Title: Mus musculus Dhx9, ATP-dependent RNA helicase A [O70133] (entries 1 to 248 of 497)

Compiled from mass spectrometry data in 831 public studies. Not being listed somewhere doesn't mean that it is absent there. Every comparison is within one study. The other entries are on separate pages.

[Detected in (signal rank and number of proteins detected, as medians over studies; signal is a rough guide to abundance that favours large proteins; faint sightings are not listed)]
- MH22a cells  rank 57 of 6300 (1 study)
- NSC-34 cells  rank 61 of 6300 (1 study)
- spermatocytes  rank 65 of 7000 (1 study)
- spermatogonia  rank 60 of 5900 (2 studies, 44 to 76)
- activated CD4+ T cells  rank 54 of 4600 (2 studies, 50 to 58)
- retinal progenitor cells  rank 57 of 4700 (1 study)
- dendritic cells  rank 21 of 560 (1 study)
- kidney medullary cells  rank 59 of 4200 (1 study)
- induced regulatory T cells  rank 60 of 3800 (1 study)
- cortical neurons (Mus musculus with West Nile virus)  rank 71 of 4800 (1 study)
- orthotopic ovarian tumor  rank 32 of 930 (1 study)
- spleen B cells  rank 82 of 5900 (2 studies, 80 to 84)
- B cells  rank 86 of 6000 (3 studies, 61 to 110)
- LLC cells  rank 89 of 5500 (1 study)
- anterior presomitic mesoderm  rank 110 of 7500 (1 study)
- somites  rank 110 of 7500 (1 study)
- neocortex  rank 89 of 5100 (1 study)
- muscle satellite cells  rank 68 of 2700 (1 study)
- bone marrow pro/pre-B cells  rank 85 of 4200 (1 study)
- blood progenitor cells  rank 120 of 8300 (1 study)
- posterior presomitic mesoderm  rank 120 of 7400 (1 study)
- activated B cells  rank 120 of 7800 (2 studies, 89 to 150)
- fibroblasts  rank 110 of 6400 (2 studies, 83 to 140)
- spinal cord neural stem cells  rank 100 of 5400 (1 study)
- embryo head  rank 120 of 7400 (1 study)
- inhibitory forebrain neurons  rank 90 of 3800 (1 study)
- lymph node T cells  rank 130 of 7000 (1 study)
- ML-1 cells  rank 130 of 7000 (1 study)
- spinal cord stem cell cultures  rank 110 of 4900 (1 study)
- MutuDC cells  rank 130 of 6400 (1 study)
- B16-F10 cells  rank 140 of 7400 (1 study)
- AML cells  rank 120 of 5600 (1 study)
- naive CD4+ T cells  rank 98 of 3500 (4 studies, 51 to 160)
- N9 microglia  rank 130 of 6300 (1 study)
- B16 cells  rank 130 of 5600 (1 study)
- Ba/F3 cells  rank 120 of 4900 (3 studies, 100 to 130)
- gastruloids  rank 130 of 5000 (1 study)
- dorsal root ganglion macrophages  rank 79 of 1900 (1 study)
- tail tendon  rank 89 of 2300 (1 study)
- alveolar type 2 cells  rank 110 of 3700 (1 study)
- head  rank 140 of 5800 (1 study)
- naive CD8+ T cells  rank 130 of 4700 (2 studies, 98 to 160)
- lineage-negative bone marrow cells  rank 120 of 4000 (1 study)
- iKras PDAC cells  rank 140 of 5100 (1 study)
- lung tumor  rank 140 of 5000 (2 studies, 65 to 220)
- forebrain excitatory neurons  rank 150 of 4700 (1 study)
- glomeruli  rank 220 of 9700 (1 study)
- CD4+ T cells  rank 170 of 6100 (9 studies, middle half 120 to 180)
- cortical cultures (Mus musculus with Human alphaherpesvirus 1)  rank 140 of 4100 (1 study)
- colon epithelium (Mus musculus with Citrobacter rodentium)  rank 180 of 6300 (1 study)
- round spermatids  rank 180 of 6100 (2 studies, 66 to 290)
- bone marrow inflammatory monocytes  rank 190 of 6700 (1 study)
- neural progenitor cells  rank 110 of 2400 (3 studies, 38 to 280)
- cortical thymic epithelial cells  rank 130 of 2900 (1 study)
- EpH4 cells  rank 100 of 1800 (1 study)
- liver endothelial cells  rank 160 of 4100 (1 study)
- Y1 cells  rank 140 of 3400 (1 study)
- T cells  rank 180 of 5100 (4 studies, 48 to 420)
- glomerular endothelial cells  rank 160 of 4000 (1 study)
- hepatoma cells  rank 230 of 8600 (1 study)
- LM3 cells  rank 190 of 5800 (1 study)
- spleen T cells  rank 150 of 3300 (1 study)
- Th2 cells  rank 220 of 7200 (2 studies, 140 to 300)
- preosteoclasts  rank 190 of 5600 (1 study)
- bone marrow monocytes  rank 160 of 4100 (1 study)
- preMegE bone marrow progenitors  rank 170 of 4200 (1 study)
- blood basophils  rank 160 of 3700 (1 study)
- skin fibroblasts  rank 190 of 5400 (1 study)
- podocytes  rank 200 of 5500 (2 studies, 180 to 200)
- T-cell blasts  rank 170 of 4100 (1 study)
- MIN6 cells  rank 200 of 5600 (2 studies, 140 to 260)
- activated splenocytes  rank 190 of 5000 (1 study)
- cytotoxic T cells  rank 220 of 6600 (5 studies, 200 to 260)
- forebrain  rank 240 of 7600 (1 study)
- Th17 cells  rank 180 of 4600 (2 studies, 170 to 200)
- NCU10K cells  rank 170 of 3600 (1 study)
- mIMCD-3 cells  rank 200 of 5100 (2 studies, 67 to 330)
- cerebral microvessels  rank 140 of 2300 (1 study)
- splenic CD4+ T cells  rank 120 of 1700 (1 study)
- cortical GFP-negative cells  rank 180 of 3900 (2 studies, 150 to 220)
- Hoxb8-FL cells  rank 160 of 2600 (1 study)
- preCFU-E bone marrow progenitors  rank 200 of 4400 (1 study)
- distal colon  rank 240 of 6000 (1 study)
- cortical cultures  rank 200 of 4200 (1 study)
- thymus  rank 270 of 7800 (3 studies, 220 to 610)
- CLU177 cells  rank 200 of 4100 (1 study)
- neural retina  rank 250 of 6200 (2 studies, 210 to 280)
- mesangial cells  rank 190 of 3500 (1 study)
- KP-1 cells  rank 190 of 3600 (1 study)
- colon epithelial cells  rank 220 of 4700 (5 studies, 150 to 630)
- proximal colon  rank 250 of 5900 (1 study)
- E0771 cells  rank 250 of 6000 (1 study)
- liver sinusoidal endothelial cells  rank 280 of 6500 (1 study)
- alveolar macrophages  rank 220 of 4000 (1 study)
- embryonic stem cells  rank 250 of 4900 (26 studies, middle half 140 to 360)
- lung adenocarcinoma cells  rank 260 of 5500 (1 study)
- gastric epithelial cells  rank 240 of 4400 (1 study)
- dentate gyrus granule cell layer  rank 220 of 3700 (1 study)
- fetal liver HSPCs  rank 220 of 3800 (1 study)
- natural killer cells  rank 250 of 4600 (1 study)
- ovary  rank 300 of 6900 (2 studies, 180 to 430)
- pluripotent stem cells  rank 310 of 7000 (1 study)
- embryonic cerebral cortex  rank 290 of 6200 (2 studies, 110 to 470)
- primary myoblasts  rank 260 of 5000 (2 studies, 96 to 430)
- cortical neurons  rank 260 of 4900 (9 studies, middle half 76 to 430)
- neural stem cells  rank 230 of 3600 (4 studies, 120 to 290)
- CD8+ T cells  rank 310 of 6500 (15 studies, middle half 220 to 470)
- J774A.1 cells  rank 220 of 3200 (2 studies, 160 to 280)
- intestinal crypt (Paneth cell-enriched)  rank 120 of 1000 (1 study)
- lung neutrophils  rank 250 of 4000 (2 studies, 190 to 310)
- cancer-associated fibroblasts  rank 300 of 5500 (1 study)
- intestinal organoids  rank 270 of 4600 (3 studies, 170 to 270)
- peritoneal mast cells  rank 280 of 4700 (1 study)
- leukemia stem cells  rank 320 of 6100 (2 studies, 310 to 330)
- tenocytes  rank 330 of 6200 (1 study)
- hepatocellular carcinoma tumor  rank 140 of 1100 (1 study)
- bone marrow neutrophils  rank 260 of 3700 (4 studies, 150 to 410)
- microglia  rank 310 of 5600 (10 studies, middle half 210 to 460)
- BV-2 cells  rank 330 of 6000 (5 studies, 270 to 770)
- neuroblastoma tumor  rank 380 of 8200 (2 studies, 250 to 520)
- NIH-3T3 cells  rank 290 of 4600 (8 studies, middle half 240 to 370)
- intestinal crypts  rank 260 of 3800 (2 studies, 210 to 310)
- muscle stem cells  rank 330 of 5900 (2 studies, 250 to 400)
- reprogrammed hepatocytes  rank 270 of 3800 (1 study)
- testis  rank 310 of 5200 (9 studies, middle half 220 to 400)
- blastocyst  rank 280 of 4200 (5 studies, 170 to 670)
- intestinal villus  rank 140 of 1000 (1 study)
- cortical astrocytes  rank 270 of 3900 (2 studies, 220 to 320)
- lung fibroblasts  rank 380 of 7100 (1 study)
- AML12 cells  rank 290 of 4100 (3 studies, 83 to 500)
- forepaw  rank 270 of 3500 (1 study)
- cortical projection neurons  rank 180 of 1400 (1 study)
- Neuro-2a cells  rank 340 of 5200 (4 studies, 150 to 4700)
- hematopoietic stem cells  rank 190 of 1500 (3 studies, 120 to 260)
- back skin  rank 290 of 3600 (1 study)
- ileum  rank 200 of 1600 (3 studies, 190 to 410)
- hippocampal slice culture  rank 210 of 1800 (1 study)
- lung tumor-derived cells  rank 220 of 1800 (1 study)
- embryonic fibroblasts  rank 360 of 4800 (26 studies, middle half 220 to 460)
- TtT/GF cells  rank 230 of 2000 (1 study)
- CGR8 cells  rank 400 of 6000 (1 study)
- MEF cells  rank 370 of 5100 (1 study)
- pancreatic epithelial cells  rank 380 of 5400 (1 study)
- marginal zone B cells  rank 370 of 4900 (1 study)
- cardiac outflow tract  rank 410 of 6200 (1 study)
- splenic marginal zone B cells  rank 370 of 4900 (1 study)
- retina  rank 290 of 3000 (16 studies, middle half 170 to 410)
- type II pneumocytes  rank 210 of 1600 (1 study)
- peritoneal exudate cells  rank 370 of 4700 (1 study)
- BMA3.1A7 cells  rank 400 of 5500 (1 study)
- CT26 cells  rank 250 of 2100 (1 study)
- IMG microglial cells  rank 480 of 7700 (2 studies, 480 to 490)
- Pfa1 cells  rank 350 of 4100 (1 study)
- Hoxb8 progenitor cells  rank 380 of 4800 (1 study)
- heart endothelial cells  rank 160 of 820 (1 study)
- hematopoietic progenitor cells  rank 460 of 6600 (1 study)
- spinal cord macrophages  rank 520 of 8400 (1 study)
- spleen  rank 450 of 6100 (13 studies, middle half 290 to 600)
- mixed forebrain culture  rank 330 of 3300 (1 study)
- colon (Mus musculus with Citrobacter rodentium)  rank 410 of 4700 (1 study)
- rod photoreceptors  rank 190 of 1100 (1 study)
- pre-B cells  rank 330 of 3000 (2 studies, 130 to 520)
- granulosa cells  rank 350 of 3200 (1 study)
- prefrontal cortex  rank 470 of 5600 (4 studies, 260 to 860)
- lung endothelial cells  rank 190 of 900 (1 study)
- immortalized bone marrow-derived macrophages  rank 420 of 4400 (5 studies, 250 to 1000)
- pancreatic cancer cells  rank 550 of 7100 (1 study)
- intestinal epithelial cells  rank 560 of 7300 (1 study)
- LSK hematopoietic stem and progenitor cells  rank 260 of 1500 (1 study)
- blood myeloid cells  rank 530 of 6000 (1 study)
- mammary tumor cells  rank 360 of 2800 (2 studies, 270 to 450)
- kidney glomerulus  rank 640 of 8800 (1 study)
- intestinal smooth muscle  rank 220 of 960 (1 study)
- PMJ2-R cells  rank 130 of 370 (1 study)
- osteoclasts  rank 420 of 3400 (1 study)
- pulmonary artery smooth muscle cells  rank 340 of 2200 (1 study)
- colon crypt stem cells  rank 290 of 1600 (1 study)
- hippocampal neurons  rank 620 of 7300 (2 studies, 540 to 690)
- primary neurons  rank 520 of 5000 (2 studies, 510 to 520)
- macrophages  rank 540 of 5500 (2 studies, 500 to 580)
- olfactory bulb  rank 440 of 3600 (3 studies, 400 to 710)
- pericytes  rank 520 of 5000 (1 study)
- small cell lung cancer cells  rank 560 of 5700 (1 study)
- back skin dermis  rank 320 of 1900 (1 study)
- suprachiasmatic nucleus  rank 290 of 1500 (1 study)
- brain endothelial cells  rank 420 of 3100 (7 studies, 220 to 920)
- lymph node fibroblastic reticular cells  rank 400 of 2800 (1 study)
- colon enterocytes  rank 300 of 1500 (1 study)
- medial prefrontal cortex  rank 380 of 2400 (1 study)
- pancreatic islets  rank 580 of 5500 (7 studies, 270 to 680)
- sublingual gland  rank 480 of 3900 (1 study)
- cecum  rank 510 of 4200 (1 study)
- hippocampal CA pyramidal cell layer  rank 490 of 3800 (1 study)
- thalamus  rank 570 of 5200 (2 studies, 420 to 720)
- colon absorptive progenitor cells  rank 330 of 1600 (1 study)
- C2C12 cells  rank 690 of 7200 (1 study)
- dorsal root ganglion  rank 720 of 7900 (3 studies, 500 to 860)
- RAW264.7 cells  rank 510 of 3800 (6 studies, 200 to 1500)
- jejunum  rank 560 of 4500 (4 studies, 440 to 990)
- skeletal muscle endothelial cells  rank 240 of 810 (1 study)
- calvaria  rank 570 of 4600 (1 study)
- RIL-175 cells  rank 370 of 1900 (1 study)
- bEnd.3 cells  rank 620 of 5300 (2 studies, 140 to 1100)
- paw skin  rank 710 of 6900 (2 studies, 620 to 800)
- lung  rank 610 of 5000 (21 studies, middle half 480 to 970)
- Pfa1 embryonic fibroblasts  rank 380 of 1900 (1 study)
- colon  rank 500 of 3300 (12 studies, middle half 430 to 710)
- γδT17 cells  rank 690 of 6100 (1 study)
- small intestine epithelium  rank 580 of 4200 (2 studies, 430 to 740)
- Paneth cells  rank 610 of 4600 (1 study)
- Paneth cells (Mus musculus with Salmonella enterica)  rank 610 of 4600 (1 study)
- forearm bone  rank 720 of 6400 (1 study)
- hepatocytes  rank 630 of 4900 (4 studies, 430 to 770)
- splenic red pulp macrophages  rank 720 of 6400 (1 study)
- kidney (Mus musculus with Mouse kidney parvovirus)  rank 420 of 2100 (1 study)
- cone photoreceptors  rank 310 of 1100 (1 study)
- cardiac endothelial cells  rank 430 of 2100 (1 study)
- bone marrow stromal cells  rank 260 of 800 (1 study)
- J774A.1 cells (Mus musculus with Mycobacterium smegmatis)  rank 200 of 430 (1 study)
- morula  rank 460 of 2400 (4 studies, 440 to 1200)
- submandibular gland  rank 590 of 3900 (1 study)
- diaphragm  rank 740 of 6100 (1 study)
- cerebellum  rank 570 of 3500 (12 studies, middle half 320 to 770)
- lens  rank 530 of 3100 (2 studies, 340 to 730)
- colon secretory progenitor cells  rank 320 of 1100 (1 study)
- C2C12 myotubes  rank 590 of 3800 (3 studies, 260 to 1700)
- brain  rank 690 of 5100 (41 studies, middle half 460 to 1100)
- cultured microglia  rank 810 of 7000 (1 study)
- Hoxb8-derived neutrophils  rank 610 of 3900 (1 study)
- pelvis  rank 770 of 6100 (1 study)
- cerebral cortex  rank 660 of 4400 (16 studies, middle half 460 to 700)
- trachea  rank 360 of 1300 (1 study)
- astrocytes  rank 830 of 6800 (2 studies, 550 to 1100)
- bone marrow-derived dendritic cells (Mus musculus with Murine coronavirus)  rank 510 of 2600 (1 study)
- colon tuft cells  rank 290 of 830 (1 study)
- ear dermis  rank 450 of 2000 (1 study)
- mini-oocytes  rank 790 of 6000 (1 study)
- lacrimal gland  rank 390 of 1500 (1 study)
- embryo  rank 750 of 5400 (2 studies, 150 to 1400)
- immortalized macrophages  rank 600 of 3400 (2 studies, 270 to 930)
- intestine  rank 810 of 6000 (4 studies, 450 to 1500)
- bone marrow-derived dendritic cells  rank 560 of 2900 (2 studies, 540 to 580)
- glomerulus  rank 690 of 4200 (5 studies, 200 to 960)
- large intestine  rank 920 of 7300 (1 study)
- kidney  rank 770 of 5100 (27 studies, middle half 550 to 1100)
- skin  rank 560 of 2600 (4 studies, 240 to 740)
- circle of Willis  rank 700 of 4000 (1 study)
- peritoneal macrophages  rank 920 of 6800 (1 study)